PA5047 (Peptidase M48 domain-containing protein) in Pseudomonas aeruginosa

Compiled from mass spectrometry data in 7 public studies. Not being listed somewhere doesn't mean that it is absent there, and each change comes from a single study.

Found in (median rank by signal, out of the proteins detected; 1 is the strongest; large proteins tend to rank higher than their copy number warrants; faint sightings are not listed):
• cultured cells (Pseudomonas aeruginosa with Pseudomonas phage WCHPA-P1): rank 1100 of 3400 (1 study)
• cultured cells: rank 1900 of 3500 (6 studies, 860 to 2200)
• cultured cells (Pseudomonas aeruginosa with Pseudomonas phage phiKZ): rank 1900 of 3300 (1 study)